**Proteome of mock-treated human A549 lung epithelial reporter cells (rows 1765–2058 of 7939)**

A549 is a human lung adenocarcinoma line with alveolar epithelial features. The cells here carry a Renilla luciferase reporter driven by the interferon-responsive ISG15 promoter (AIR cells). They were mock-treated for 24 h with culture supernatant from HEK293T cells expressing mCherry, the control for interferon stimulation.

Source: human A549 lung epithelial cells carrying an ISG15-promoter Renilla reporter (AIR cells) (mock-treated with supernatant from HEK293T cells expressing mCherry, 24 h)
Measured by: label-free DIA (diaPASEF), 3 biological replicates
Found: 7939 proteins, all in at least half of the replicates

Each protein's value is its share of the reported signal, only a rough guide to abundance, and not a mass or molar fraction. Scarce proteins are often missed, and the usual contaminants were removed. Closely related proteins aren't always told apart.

gene,description,share (ppm)
GNA13,Guanine nucleotide-binding protein subunit alpha-13,110
CTPS2,CTP synthase 2,110
RBM8A,RNA-binding protein 8A,110
PES1,Pescadillo homolog,110
PPCDC,Phosphopantothenoylcysteine decarboxylase,110
NAMPT,Nicotinamide phosphoribosyltransferase,110
STT3A,Dolichyl-diphosphooligosaccharide--protein glycosyltransferase subunit STT3A,110
NUP210,Nuclear pore membrane glycoprotein 210,110
CAMK1,Calcium/calmodulin-dependent protein kinase type 1,110
KPNA4,Importin subunit alpha-3,110
KCTD15,BTB/POZ domain-containing protein KCTD15,110
UFC1,Ubiquitin-fold modifier-conjugating enzyme 1,110
DDX1,ATP-dependent RNA helicase DDX1,110
SUPT4H1,Transcription elongation factor SPT4,110
S100A13,Protein S100-A13,110
WASF2,Actin-binding protein WASF2,110
MAVS,Mitochondrial antiviral-signaling protein,110
SCCPDH,Saccharopine dehydrogenase-like oxidoreductase,110
LIMS1,LIM and senescent cell antigen-like-containing domain protein 1,110
TCERG1,Transcription elongation regulator 1,110
DDX27,Probable ATP-dependent RNA helicase DDX27,110
GNPDA2,Glucosamine-6-phosphate deaminase 2,110
HUWE1,E3 ubiquitin-protein ligase HUWE1,110
Y-FGCZCont00316,,110
CAT,Catalase,110
AATF,Protein AATF,110
P4HA1,Prolyl 4-hydroxylase subunit alpha-1,110
TM9SF4,Transmembrane 9 superfamily member 4,110
MRPL24,Large ribosomal subunit protein uL24m,110
DIAPH1,Protein diaphanous homolog 1,110
SPG21,Maspardin,110
TIPRL,TIP41-like protein,110
TFB2M,"Dimethyladenosine transferase 2, mitochondrial",110
NR0B1,Nuclear receptor subfamily 0 group B member 1,110
EIF2S1,Eukaryotic translation initiation factor 2 subunit 1,110
AGPAT2,1-acyl-sn-glycerol-3-phosphate acyltransferase beta,110
LPP,Lipoma-preferred partner,110
SRSF11,Serine/arginine-rich splicing factor 11,110
SEPTIN7,Septin-7,110
PKP3,Plakophilin-3,110
DUSP12,Dual specificity protein phosphatase 12,110
SEC31A,Protein transport protein Sec31A,110
GLA,Alpha-galactosidase A,110
GAMT,Guanidinoacetate N-methyltransferase,110
SLC25A38,Mitochondrial glycine transporter,110
TMEM192,Transmembrane protein 192,110
GINS3,DNA replication complex GINS protein PSF3,110
COA8,Cytochrome c oxidase assembly factor 8,110
PGLS,6-phosphogluconolactonase,110
PPIG,Peptidyl-prolyl cis-trans isomerase G,110
BCL2L11,Bcl-2-like protein 11,110
INF2,Inverted formin-2,110
GPATCH11,G patch domain-containing protein 11,110
CRNKL1,Crooked neck-like protein 1,110
CAPZA1,F-actin-capping protein subunit alpha-1,110
NUP93,Nuclear pore complex protein Nup93,110
PMPCA,Mitochondrial-processing peptidase subunit alpha,110
ECT2,Protein ECT2,110
RTF2,Replication termination factor 2,110
QSOX2,Sulfhydryl oxidase 2,110
MYO18A,Unconventional myosin-XVIIIa,110
HDDC2,5'-deoxynucleotidase HDDC2,110
KPNA2,Importin subunit alpha-1,110
FLVCR1,Choline/ethanolamine transporter FLVCR1,110
SHMT1,"Serine hydroxymethyltransferase, cytosolic",110
VKORC1L1,Vitamin K epoxide reductase complex subunit 1-like protein 1,110
CTNNA1,Catenin alpha-1,110
GSPT1,Eukaryotic peptide chain release factor GTP-binding subunit ERF3A,110
GNL3,Guanine nucleotide-binding protein-like 3,110
NHERF1,Na(+)/H(+) exchange regulatory cofactor NHE-RF1,110
LAMP2,Lysosome-associated membrane glycoprotein 2,110
NADSYN1,Glutamine-dependent NAD(+) synthetase,110
TBCD,Tubulin-specific chaperone D,110
PRKAA1,5'-AMP-activated protein kinase catalytic subunit alpha-1,110
CHMP2A,Charged multivesicular body protein 2a,110
CRKL,Crk-like protein,110
SLK,STE20-like serine/threonine-protein kinase,110
THOP1,Thimet oligopeptidase,110
COG5,Conserved oligomeric Golgi complex subunit 5,110
PRPF6,Pre-mRNA-processing factor 6,110
ADPRS,ADP-ribosylhydrolase ARH3,110
DECR2,"Peroxisomal 2,4-dienoyl-CoA reductase [(3E)-enoyl-CoA-producing]",110
AIDA,"Axin interactor, dorsalization-associated protein",110
BRCC3,Lys-63-specific deubiquitinase BRCC36,110
YIPF5,Protein YIPF5,110
COPB1,Coatomer subunit beta,110
BCAP31,B-cell receptor-associated protein 31,110
SNW1,SNW domain-containing protein 1,110
TCP11L1,T-complex protein 11-like protein 1,110
TECR,Very-long-chain enoyl-CoA reductase,110
MRPL40,Large ribosomal subunit protein mL40,110
DNAJA3,"DnaJ homolog subfamily A member 3, mitochondrial",110
ALYREF,THO complex subunit 4,110
MRPS31,Small ribosomal subunit protein mS31,110
EML4,Echinoderm microtubule-associated protein-like 4,110
ANXA13,Annexin A13,110
TMX4,Thioredoxin-related transmembrane protein 4,110
MTX2,Metaxin-2,110
TMED8,Protein TMED8,110
TBL2,Transducin beta-like protein 2,110
POLR2E,"DNA-directed RNA polymerases I, II, and III subunit RPABC1",110
CASP8,Caspase-8,110
NUP155,Nuclear pore complex protein Nup155,110
S100A6,Protein S100-A6,110
DENND10,DENN domain-containing protein 10,110
SMAD2,Mothers against decapentaplegic homolog 2,110
MYH10,Myosin-10,110
MRPS2,Small ribosomal subunit protein uS2m,110
ELMO2,Engulfment and cell motility protein 2,110
IDI1,Isopentenyl-diphosphate Delta-isomerase 1,110
RER1,Protein RER1,110
CCDC124,Coiled-coil domain-containing protein 124,110
GSTO1,Glutathione S-transferase omega-1,110
ENDOG,"Endonuclease G, mitochondrial",110
GCSH,"Glycine cleavage system H protein, mitochondrial",110
DERA,Deoxyribose-phosphate aldolase,110
CNOT1,CCR4-NOT transcription complex subunit 1,110
NENF,Neudesin,110
DCPS,m7GpppX diphosphatase,110
PYCR2,Pyrroline-5-carboxylate reductase 2,110
RCE1,CAAX prenyl protease 2,110
ADPGK,ADP-dependent glucokinase,110
ERGIC1,Endoplasmic reticulum-Golgi intermediate compartment protein 1,110
UBLCP1,Ubiquitin-like domain-containing CTD phosphatase 1,110
TUSC3,Dolichyl-diphosphooligosaccharide--protein glycosyltransferase subunit TUSC3,110
NDUFS4,"NADH dehydrogenase [ubiquinone] iron-sulfur protein 4, mitochondrial",110
ERI1,3'-5' exoribonuclease 1,110
BAX,Apoptosis regulator BAX,110
SHC1,SHC-transforming protein 1,110
RRP15,RRP15-like protein,110
TOP1,DNA topoisomerase 1,110
CAMK2G,Calcium/calmodulin-dependent protein kinase type II subunit gamma,110
LAMTOR2,Ragulator complex protein LAMTOR2,110
TRAPPC3,Trafficking protein particle complex subunit 3,110
PMM2,Phosphomannomutase 2,110
ADAR,Double-stranded RNA-specific adenosine deaminase,110
PAPSS2,Bifunctional 3'-phosphoadenosine 5'-phosphosulfate synthase 2,110
SNRPB2,U2 small nuclear ribonucleoprotein B'',110
DDI2,Protein DDI1 homolog 2,110
FTL,Ferritin light chain,110
CHCHD6,MICOS complex subunit MIC25,110
CCNA2,Cyclin-A2,110
MYBBP1A,Myb-binding protein 1A,110
TK1,"Thymidine kinase, cytosolic",110
TMEM263,Transmembrane protein 263,110
GYG1,Glycogenin-1,110
ACADSB,"Short/branched chain specific acyl-CoA dehydrogenase, mitochondrial",110
STARD3NL,STARD3 N-terminal-like protein,110
RSU1,Ras suppressor protein 1,110
PARVB,Beta-parvin,110
DDX42,ATP-dependent RNA helicase DDX42,110
PSMG3,Proteasome assembly chaperone 3,110
STARD9,StAR-related lipid transfer protein 9,110
TPM2,Tropomyosin beta chain,110
GFM1,"Elongation factor G, mitochondrial",110
CYP51A1,Lanosterol 14-alpha demethylase,110
SEC24B,Protein transport protein Sec24B,110
SUGT1,Protein SGT1 homolog,110
DDX39B,Spliceosome RNA helicase DDX39B,110
PRCP,Lysosomal Pro-X carboxypeptidase,110
VTI1B,Vesicle transport through interaction with t-SNAREs homolog 1B,110
MMAB,Corrinoid adenosyltransferase MMAB,110
SLC25A15,Mitochondrial ornithine transporter 1,110
MCRIP1,Mapk-regulated corepressor-interacting protein 1,110
ATP5ME,"ATP synthase F(0) complex subunit e, mitochondrial",110
YTHDF3,YTH domain-containing family protein 3,110
GPRIN2,G protein-regulated inducer of neurite outgrowth 2,110
PSAP,Prosaposin,110
EMC3,ER membrane protein complex subunit 3,110
MBOAT7,Membrane-bound acylglycerophosphatidylinositol O-acyltransferase MBOAT7,110
PDCL3,Phosducin-like protein 3,110
RBM4B,RNA-binding protein 4B,110
LIG3,DNA ligase 3,110
LMAN1,Protein ERGIC-53,110
COMMD1,COMM domain-containing protein 1,110
LACTB,"Serine beta-lactamase-like protein LACTB, mitochondrial",110
CIAO1,Probable cytosolic iron-sulfur protein assembly protein CIAO1,110
TOR1AIP1,Torsin-1A-interacting protein 1,110
SLC25A22,Mitochondrial glutamate carrier 1,110
CHERP,Calcium homeostasis endoplasmic reticulum protein,100
DDX56,Probable ATP-dependent RNA helicase DDX56,100
PPIL4,Peptidyl-prolyl cis-trans isomerase-like 4,100
TIGAR,"Fructose-2,6-bisphosphatase TIGAR",100
MRPS9,Small ribosomal subunit protein uS9m,100
DYNLL1,"Dynein light chain 1, cytoplasmic",100
SNAP23,Synaptosomal-associated protein 23,100
HRAS,GTPase HRas,100
LGALSL,Galectin-related protein,100
UPF3B,Regulator of nonsense transcripts 3B,100
NUMA1,Nuclear mitotic apparatus protein 1,100
CD2BP2,CD2 antigen cytoplasmic tail-binding protein 2,100
NIPSNAP3A,Protein NipSnap homolog 3A,100
SDF2,Stromal cell-derived factor 2,100
PSMB7,Proteasome subunit beta type-7,100
LNPK,Endoplasmic reticulum junction formation protein lunapark,100
PAFAH1B3,Platelet-activating factor acetylhydrolase IB subunit alpha1,100
TRIP12,E3 ubiquitin-protein ligase TRIP12,100
USP9X,Ubiquitin carboxyl-terminal hydrolase 9X,100
STUB1,E3 ubiquitin-protein ligase CHIP,100
MICU1,"Calcium uptake protein 1, mitochondrial",100
NOP56,Nucleolar protein 56,100
VMP1,Vacuole membrane protein 1,100
BLMH,Bleomycin hydrolase,100
SMARCD2,SWI/SNF-related matrix-associated actin-dependent regulator of chromatin subfamily D member 2,100
SCPEP1,Retinoid-inducible serine carboxypeptidase,100
MDP1,Magnesium-dependent phosphatase 1,100
POLR1C,DNA-directed RNA polymerases I and III subunit RPAC1,100
SNX6,Sorting nexin-6,100
ASCC2,Activating signal cointegrator 1 complex subunit 2,100
CCDC137,Coiled-coil domain-containing protein 137,100
HSD17B7,3-keto-steroid reductase/17-beta-hydroxysteroid dehydrogenase 7,100
MID1,E3 ubiquitin-protein ligase Midline-1,100
ABI1,Abl interactor 1,100
NUP133,Nuclear pore complex protein Nup133,100
ARF5,ADP-ribosylation factor 5,100
RRM2,Ribonucleoside-diphosphate reductase subunit M2,100
DGCR2,Integral membrane protein DGCR2/IDD,100
PBXIP1,Pre-B-cell leukemia transcription factor-interacting protein 1,100
PTBP3,Polypyrimidine tract-binding protein 3,100
RECQL,ATP-dependent DNA helicase Q1,100
Y-FGCZCont00404,,100
CPT1A,"Carnitine O-palmitoyltransferase 1, liver isoform",100
ACAA2,"3-ketoacyl-CoA thiolase, mitochondrial",100
TRAF2,TNF receptor-associated factor 2,100
RRAGA,Ras-related GTP-binding protein A,100
UBL4A,Ubiquitin-like protein 4A,100
CCDC51,Mitochondrial potassium channel,100
MVB12A,Multivesicular body subunit 12A,100
CALD1,Caldesmon,100
LYPLAL1,Lysophospholipase-like protein 1,100
B3GAT3,Galactosylgalactosylxylosylprotein 3-beta-glucuronosyltransferase 3,100
DZIP3,E3 ubiquitin-protein ligase DZIP3,100
EMC6,ER membrane protein complex subunit 6,100
IK,Protein Red,100
HARS1,"Histidine--tRNA ligase, cytoplasmic",100
DNAJA2,DnaJ homolog subfamily A member 2,100
EIF4E,Eukaryotic translation initiation factor 4E,100
RLIG1,RNA ligase 1,100
ALDH4A1,"Delta-1-pyrroline-5-carboxylate dehydrogenase, mitochondrial",100
PIP4K2C,Phosphatidylinositol 5-phosphate 4-kinase type-2 gamma,100
CMBL,Carboxymethylenebutenolidase homolog,100
COPG2,Coatomer subunit gamma-2,100
NT5E,5'-nucleotidase,100
YKT6,Synaptobrevin homolog YKT6,100
PRPS2,Ribose-phosphate pyrophosphokinase 2,100
ALG1,Chitobiosyldiphosphodolichol beta-mannosyltransferase,100
FN3K,Fructosamine-3-kinase,100
TMED2,Transmembrane emp24 domain-containing protein 2,100
MTA3,Metastasis-associated protein MTA3,100
RCL1,RNA 3'-terminal phosphate cyclase-like protein,100
VAMP3,Vesicle-associated membrane protein 3,100
NAA15,"N-alpha-acetyltransferase 15, NatA auxiliary subunit",100
SNX12,Sorting nexin-12,100
TCOF1,Treacle protein,100
CFAP298,Cilia- and flagella-associated protein 298,100
RWDD4,RWD domain-containing protein 4,100
COX16,"Cytochrome c oxidase assembly protein COX16 homolog, mitochondrial",100
DYNC1LI2,Cytoplasmic dynein 1 light intermediate chain 2,100
SCLY,Selenocysteine lyase,100
CHLSN,Protein cholesin,100
FNTA,Protein farnesyltransferase/geranylgeranyltransferase type-1 subunit alpha,100
RHOT2,Mitochondrial Rho GTPase 2,100
UBE2Z,Ubiquitin-conjugating enzyme E2 Z,100
IMPDH1,Inosine-5'-monophosphate dehydrogenase 1,100
GPATCH4,G patch domain-containing protein 4,100
SF3B1,Splicing factor 3B subunit 1,100
TCEAL1,Transcription elongation factor A protein-like 1,100
TRIM25,E3 ubiquitin/ISG15 ligase TRIM25,100
WDR75,WD repeat-containing protein 75,100
Y-FGCZCont00382,,100
HDGFL2,Hepatoma-derived growth factor-related protein 2,100
SEPTIN11,Septin-11,100
FAM120A,Constitutive coactivator of PPAR-gamma-like protein 1,100
EXOSC5,Exosome complex component RRP46,100
C11orf68,UPF0696 protein C11orf68,100
CLUH,Clustered mitochondria protein homolog,100
TRIM4,E3 ubiquitin-protein ligase TRIM4,100
RRP12,RRP12-like protein,100
THOC1,THO complex subunit 1,100
SNAP29,Synaptosomal-associated protein 29,100
DYNC2LI1,Cytoplasmic dynein 2 light intermediate chain 1,100
POLB,DNA polymerase beta,100
ZNF787,Zinc finger protein 787,100
FAM98C,Protein FAM98C,100
TMT1B,Thiol S-methyltransferase TMT1B,100
LPGAT1,Acyl-CoA:lysophosphatidylglycerol acyltransferase 1,100
KCNAB2,Voltage-gated potassium channel subunit beta-2,100
MCU,"Calcium uniporter protein, mitochondrial",100
EGLN1,Egl nine homolog 1,100
SLC25A10,Mitochondrial dicarboxylate carrier,100
TRMT61A,tRNA (adenine(58)-N(1))-methyltransferase catalytic subunit TRMT61A,100
PMPCB,Mitochondrial-processing peptidase subunit beta,100
ZFR,Zinc finger RNA-binding protein,100
TMED5,Transmembrane emp24 domain-containing protein 5,100